Title: Oryza sativa OSJNBb0033N16.4 (Receptor kinase) [A0A5S6R915]

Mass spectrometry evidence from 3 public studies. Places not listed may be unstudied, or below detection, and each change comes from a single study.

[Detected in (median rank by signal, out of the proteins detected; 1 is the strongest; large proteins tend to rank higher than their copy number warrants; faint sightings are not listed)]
* leaf [#2500 of 7700 (2 studies, 1300 to 3800)]
* seed [#2600 of 6000 (1 study)]

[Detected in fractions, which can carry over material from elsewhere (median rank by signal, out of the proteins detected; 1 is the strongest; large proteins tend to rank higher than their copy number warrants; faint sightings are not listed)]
* leaf sheath, plasma membrane [#89 of 1900 (1 study)]
* etiolated seedling, plasma membrane [#140 of 1500 (1 study)]
* leaf, plasma membrane [#340 of 2000 (1 study)]

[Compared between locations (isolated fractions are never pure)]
* seed vs leaf, in Oryza sativa: 1.5× higher (n=3)